## Arabidopsis thaliana At1g48990 – F27J15.22 [Q9M9A1]

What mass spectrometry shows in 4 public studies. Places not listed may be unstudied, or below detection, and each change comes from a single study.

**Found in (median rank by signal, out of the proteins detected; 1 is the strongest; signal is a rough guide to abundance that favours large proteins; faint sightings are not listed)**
* dry seed — #46 of 2800 (1 study)
* seed — #470 of 4400 (2 studies, 400 to 550)

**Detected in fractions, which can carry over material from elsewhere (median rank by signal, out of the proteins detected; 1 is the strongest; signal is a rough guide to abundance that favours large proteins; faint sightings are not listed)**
* seed, monosomes — #410 of 6300 (1 study)
* seed, polysomes — #530 of 5300 (1 study)

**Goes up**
* Cvi-0 vs Col-0, imbibed seeds, monosomal fraction [seeds of Arabidopsis thaliana accession Cvi-0 vs seeds of Arabidopsis thaliana accession Col-0]: 2.5-fold (n=3)